Title: TIMP1 (Metalloproteinase inhibitor 1) in Homo sapiens (entries 1 to 229 of 688)

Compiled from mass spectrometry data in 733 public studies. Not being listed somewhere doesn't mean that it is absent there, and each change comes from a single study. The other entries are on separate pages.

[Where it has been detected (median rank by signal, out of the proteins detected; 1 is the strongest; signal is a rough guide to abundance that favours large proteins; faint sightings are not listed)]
• semen; #16 of 1300 (2 studies, 15 to 17)
• seminal plasma; #28 of 460 (2 studies, 12 to 43)
• carotid atherosclerotic plaque; #200 of 4400 (1 study)
• amniotic fluid; #120 of 1700 (2 studies, 62 to 190)
• nucleus pulposus; #89 of 830 (1 study)
• tear fluid and conjunctival cells; #110 of 1100 (1 study)
• drain fluid; #130 of 1500 (1 study)
• tear fluid; #160 of 2100 (8 studies, middle half 140 to 410)
• NP/inner annulus fibrosus; #120 of 990 (1 study)
• inner annulus fibrosus; #110 of 970 (1 study)
• sputum; #140 of 1400 (4 studies, 100 to 290)
• saliva (microbial community with Homo sapiens); #130 of 1100 (1 study)
• pancreatic islets; #290 of 5200 (2 studies, 200 to 390)
• cholangiocytes; #370 of 7500 (1 study)
• aortic valve; #280 of 3800 (1 study)
• uterine fluid; #220 of 2400 (1 study)
• OV231 cells; #400 of 7200 (1 study)
• vitreous humor; #120 of 600 (4 studies, 57 to 190)
• outer annulus fibrosus; #190 of 1500 (1 study)
• medulla-derived Silk-Ovarioids; #120 of 580 (1 study)
• surgical drain fluid; #220 of 1700 (1 study)
• aqueous humor; #150 of 740 (6 studies, 81 to 210)
• cerebrospinal fluid; #150 of 720 (31 studies, middle half 130 to 200)
• saliva; #160 of 740 (13 studies, middle half 100 to 210)
• nasal secretions; #230 of 1400 (1 study)
• liver metastasis; #540 of 7000 (1 study)
• 3D intestinal model; #210 of 1100 (1 study)
• cortex-derived Silk-Ovarioids; #160 of 580 (1 study)
• synovial fluid; #150 of 490 (1 study)
• 3D intestinal model (Homo sapiens with Entamoeba histolytica); #250 of 1200 (1 study)
• exocrine pancreas parenchyma; #550 of 5900 (1 study)
• cerebrospinal fluid (Homo sapiens with Streptococcus pneumoniae); #92 of 160 (1 study)
• mural thrombus; #360 of 1700 (1 study)
• pancreatic cancer cell lines; #520 of 3500 (1 study)
• breast milk; #190 of 460 (1 study)
• DKFZ-BT40 cells; #660 of 5600 (1 study)
• follicular fluid; #220 of 590 (2 studies, 140 to 290)
• blood platelets; #410 of 1900 (3 studies, 280 to 2600)
• bronchoalveolar lavage fluid; #350 of 1400 (4 studies, 73 to 380)
• Ewing sarcoma cells; #820 of 7300 (1 study)
• tumor-associated macrophages; #670 of 4700 (2 studies, 160 to 1200)
• bile; #450 of 2000 (2 studies, 440 to 460)
• abdominal aorta; #250 of 600 (1 study)
• seminal vesicle; #440 of 1800 (1 study)
• platelets; #580 of 3100 (7 studies, 150 to 2500)
• placenta barrier model; #870 of 7000 (1 study)
• pancreatic tumor; #770 of 5100 (4 studies, 710 to 870)
• prostate; #570 of 2500 (4 studies, 250 to 1700)
• femoral artery; #680 of 3600 (1 study)
• cultured adipocytes; #890 of 6000 (1 study)
• sperm; #750 of 4000 (7 studies, 43 to 1300)
• 3D bone model; #680 of 3300 (1 study)
• paraganglioma; #700 of 3500 (1 study)
• ocular surface; #480 of 1600 (1 study)
• blood serum; #260 of 460 (7 studies, 200 to 330)
• myospheres; #600 of 2500 (1 study)
• SiHa cells (Homo sapiens with Human papillomavirus type 16); #770 of 3900 (1 study)
• wound fluid; #340 of 750 (1 study)
• articular cartilage; #320 of 630 (3 studies, 270 to 770)
• aortic smooth muscle cells; #940 of 5300 (1 study)
• sonicate fluid; #570 of 1900 (2 studies, 550 to 590)
• hepatic stellate cells; #1100 of 6400 (1 study)
• granulosa cells; #870 of 4000 (4 studies, 350 to 2100)
• pancreatic tumor stroma; #610 of 1900 (1 study)
• DKFZ-BT66 cells; #1100 of 5700 (1 study)
• blood plasma; #370 of 670 (9 studies, middle half 260 to 500)
• soleus muscle; #1100 of 5800 (1 study)
• liver endothelial cells; #1300 of 8400 (1 study)
• bone marrow-derived mesenchymal stromal cells; #380 of 650 (1 study)
• bronchoalveolar lavage fluid (Homo sapiens with Severe acute respiratory syndrome coronavirus 2); #400 of 720 (1 study)
• choroid plexus organoids; #1200 of 6300 (1 study)
• carotid artery; #730 of 2200 (1 study)
• BT40 cells; #1100 of 4600 (1 study)
• cardiac fibroblasts; #1000 of 3900 (1 study)
• thoracic aorta; #1400 of 6800 (1 study)
• intervertebral disc; #620 of 1400 (1 study)
• skin fibroblasts; #1100 of 4400 (7 studies, 770 to 2200)
• peripheral blood mononuclear cells; #1400 of 6500 (2 studies, 900 to 1900)
• mitral valve; #990 of 3000 (1 study)
• bone marrow mesenchymal stromal cells; #1300 of 4800 (2 studies, 1000 to 1500)
• IMR-90 cells; #1600 of 7500 (1 study)
• HFF-1 cells; #1200 of 4000 (3 studies, 1200 to 2000)
• urine; #840 of 1900 (4 studies, 290 to 1400)
• fibroblasts; #1300 of 4700 (5 studies, 990 to 2600)
• Tig120 fibroblasts; #1200 of 3500 (1 study)
• thyroid gland; #1300 of 4100 (2 studies, 1200 to 1400)
• prostate cancer cells; #1300 of 4500 (2 studies, 210 to 2500)
• rectal cancer; #1300 of 4000 (1 study)
• liver sinusoidal endothelial cells; #1700 of 6800 (1 study)
• hematopoietic stem cells; #1200 of 3500 (1 study)
• thrombus; #860 of 1800 (2 studies, 760 to 950)
• skeletal muscle myotubes; #1200 of 3400 (2 studies, 1100 to 1300)
• MFM223 and MDA-MB-231 cells; #1800 of 6900 (1 study)
• olfactory mucosa; #1200 of 3300 (1 study)
• OV81.2 cells; #1800 of 7200 (1 study)
• amnion; #980 of 2100 (1 study)
• cardiac microtissue; #1200 of 3300 (1 study)
• thyroid; #960 of 1900 (1 study)
• mesenchymal stem cells; #1500 of 4800 (4 studies, 710 to 2000)
• dermal fibroblasts; #1700 of 5700 (8 studies, middle half 1500 to 2000)
• adipose-derived stem cells; #1200 of 3100 (1 study)
• infrarenal aorta; #1100 of 2300 (1 study)
• monocytes; #1200 of 3000 (1 study)
• microglia; #2000 of 7200 (1 study)
• monocyte-derived macrophages; #1800 of 6200 (2 studies, 380 to 3300)
• iPSC-derived astrocytes; #2000 of 6900 (2 studies, 950 to 3000)
• fibroblasts (Homo sapiens with Human betaherpesvirus 5); #2000 of 6900 (1 study)
• craniopharyngioma; #1500 of 3600 (1 study)
• ovarian carcinoma; #1600 of 4400 (1 study)
• tumor pericytes; #1800 of 5600 (1 study)
• THP-1 macrophages; #1800 of 5500 (7 studies, 350 to 3900)
• LS1034 cells; #2200 of 7900 (1 study)
• lentoid bodies; #2300 of 8700 (1 study)
• high-grade glioma; #1700 of 4600 (1 study)
• pancreatic tumor epithelium; #1400 of 3200 (1 study)
• foreskin fibroblasts; #1600 of 3900 (2 studies, 1000 to 2100)
• NCI-H2030 cells; #2000 of 6200 (1 study)
• PSN1 cells; #2400 of 8900 (1 study)
• myoblasts; #1500 of 3400 (1 study)
• synovial membrane; #2100 of 7000 (1 study)
• HFF-1 cells (Homo sapiens with Monkeypox virus); #1400 of 3000 (1 study)
• pancreas; #2100 of 6300 (2 studies, 1200 to 2900)
• ovarian tumor; #2200 of 7300 (3 studies, 1300 to 3900)
• myotubes; #1600 of 3700 (2 studies, 770 to 2400)
• lung adenocarcinoma cells; #2300 of 7100 (2 studies, 1200 to 3300)
• 2102Ep cells; #1500 of 3200 (1 study)
• lung; #2100 of 5800 (5 studies, 1300 to 3200)
• colorectal tumor; #1800 of 4000 (5 studies, 1500 to 3400)
• lung tumor; #1900 of 4700 (5 studies, 1500 to 2800)
• metastatic pancreatic ductal adenocarcinoma tumor; #2300 of 7000 (1 study)
• myoblasts (Homo sapiens with Zika virus); #1600 of 3300 (1 study)
• CuFi-5 cells; #1700 of 3700 (1 study)
• bone marrow mesenchymal progenitor cells; #1700 of 3500 (1 study)
• MCF10A cells; #2400 of 7300 (4 studies, 1400 to 4900)
• pancreatic stroma; #1300 of 2000 (1 study)
• pancreatic ductal adenocarcinoma xenograft (Homo sapiens with Mus musculus); #1500 of 2800 (1 study)
• SGBS preadipocytes; #1500 of 2600 (1 study)
• cytotrophoblast progenitor cells; #1600 of 2900 (1 study)
• synovial fibroblasts; #2300 of 6000 (1 study)
• U2OS cells; #2500 of 6700 (11 studies, middle half 1600 to 4400)
• dental pulp stem cells; #2000 of 4400 (1 study)
• head and neck squamous cell carcinoma tumor; #2900 of 9200 (1 study)
• epithelial cells; #1600 of 2900 (1 study)
• adrenal medulla; #1500 of 2400 (1 study)
• TT cells; #2800 of 8100 (1 study)
• HSMM-C3 cells; #2000 of 4100 (1 study)
• hepatocyte spheroids; #1900 of 3700 (1 study)
• glioblastoma; #2500 of 6400 (3 studies, 1500 to 2700)
• blood neutrophils; #2000 of 3900 (8 studies, middle half 1400 to 2500)
• coronary artery endothelial cells; #2200 of 4800 (2 studies, 1200 to 3200)
• ES-2 cells; #2200 of 4800 (1 study)
• RKO cells; #2500 of 5900 (7 studies, 440 to 3400)
• iPSC-derived macrophages; #2700 of 7200 (2 studies, 1800 to 3700)
• kidney; #1700 of 2900 (3 studies, 1700 to 4400)
• EA.hy926 cells; #2900 of 7900 (2 studies)
• AML cells; #2600 of 6600 (1 study)
• meninges; #1800 of 3100 (1 study)
• pancreatic β-like cell spheroids; #1600 of 2400 (1 study)
• lymphoma cell lines; #3100 of 9100 (1 study)
• OE33 cells; #2400 of 5500 (1 study)
• LS174T cells; #2600 of 6000 (1 study)
• H4 cells; #2400 of 5100 (1 study)
• liver; #2200 of 4400 (4 studies, 1000 to 2700)
• cartilage chondrocytes; #1900 of 3100 (1 study)
• melanoma; #2900 of 7300 (3 studies, 2600 to 3700)
• SK-MEL-28 cells; #3500 of 11000 (1 study)
• internal thoracic artery endothelial cells; #1800 of 3000 (1 study)
• organotypic epidermis; #2700 of 6700 (1 study)
• U-87 MG cells; #2900 of 7400 (3 studies, 850 to 4300)
• WI-38 cells; #1700 of 2500 (1 study)
• 22Rv1 cells; #2400 of 4900 (5 studies, 1600 to 4000)
• breast; #2800 of 6600 (2 studies, 2600 to 2900)
• skull; #2200 of 4200 (2 studies, 1600 to 2900)
• HFF cells infected with parasites (Toxoplasma gondii with Homo sapiens); #2200 of 4000 (1 study)
• colon; #2600 of 5800 (2 studies, 1900 to 3400)
• pleura; #2600 of 5500 (1 study)
• AGS cells; #2500 of 5300 (3 studies, 740 to 3800)
• astrocytes; #2400 of 4800 (2 studies, 1800 to 3100)
• MIA PaCa-2 cells; #2700 of 6100 (7 studies, 1100 to 3700)
• jejunal enteroids; #2900 of 6700 (1 study)
• K562 cells; #3100 of 7300 (9 studies, middle half 2300 to 3300)
• PC-3 cells; #2900 of 6400 (9 studies, middle half 2400 to 3600)
• skin; #2100 of 3400 (3 studies, 1200 to 3000)
• oral squamous cell carcinoma; #2500 of 4600 (1 study)
• MDA-MB-231 cells; #2800 of 5900 (12 studies, middle half 2100 to 3600)
• BJ-5ta cells; #3000 of 6400 (1 study)
• breast tumor; #2600 of 4700 (4 studies, 1400 to 3800)
• intracellular in epithelial cells (Pseudomonas aeruginosa with Homo sapiens); #2400 of 4200 (1 study)
• HT-29 cells; #3400 of 8300 (4 studies, 1900 to 4800)
• OECM-1 cells; #3100 of 6700 (1 study)
• HPAF-II cells; #2200 of 3400 (2 studies, 1200 to 3300)
• exocrine pancreas; #2900 of 5800 (2 studies, 2900 to 3000)
• A431 cells; #3500 of 8000 (2 studies, 2700 to 4200)
• cancer-associated fibroblasts; #3200 of 6700 (2 studies, 2800 to 3500)
• pericytes (Homo sapiens with Human immunodeficiency virus 1 with Severe acute respiratory syndrome coronavirus 2); #3100 of 6500 (1 study)
• MRC-5 cells; #2300 of 3600 (2 studies, 860 to 3800)
• iPSC-derived endothelial cells; #3200 of 6700 (1 study)
• KYSE-270 cells; #3600 of 8300 (1 study)
• LX-2 cells; #3400 of 7300 (2 studies, 2400 to 4400)
• pericytes (Homo sapiens with Severe acute respiratory syndrome coronavirus 2); #3200 of 6500 (1 study)
• articular chondrocytes; #3400 of 7200 (1 study)
• colorectal adenoma; #2900 of 5200 (2 studies, 2300 to 3400)
• Burkitt lymphoma tumor; #2800 of 4900 (1 study)
• SW620 cells; #3300 of 6800 (3 studies, 3300 to 4100)
• HFFF2 cells (Homo sapiens with Human betaherpesvirus 5); #3300 of 6800 (1 study)
• N/TERT-1 keratinocytes; #3400 of 6900 (1 study)
• embryonic stem cells; #3200 of 6200 (2 studies, 3000 to 3400)
• LPS141 cells; #3300 of 6600 (1 study)
• valve interstitial cells; #3600 of 7600 (1 study)
• urinary bladder; #2800 of 4600 (1 study)
• HBEC3-KT cells; #2800 of 4600 (1 study)
• KM12C cells; #3400 of 6800 (1 study)
• neutrophils; #3000 of 5000 (1 study)
• cerebral organoids; #3300 of 6100 (1 study)
• NB4 cells; #2900 of 4900 (2 studies, 1900 to 4000)
• pericytes; #3400 of 6500 (1 study)
• PEO1 cells; #3400 of 6300 (1 study)
• meibomian gland carcinoma cells; #2600 of 3800 (1 study)
• KM12 cells; #3500 of 6700 (1 study)
• aortic endothelial cells; #4000 of 8600 (1 study)
• MUTZ-3 cells; #2800 of 4200 (1 study)
• SK-OV-3 cells; #3000 of 4800 (3 studies, 2100 to 3200)
• mesangial cells; #3600 of 6800 (1 study)
• SW480 cells; #3600 of 7200 (4 studies, 3300 to 5800)
• astrocytes (Homo sapiens with Severe acute respiratory syndrome coronavirus 2); #3200 of 5600 (1 study)
• HUVEC-CS cells; #3300 of 5900 (1 study)
• cardiac endothelial cells; #4000 of 8400 (1 study)
• vertebra; #3300 of 5700 (1 study)
• pancreatic neuroendocrine neoplasm; #3700 of 7000 (1 study)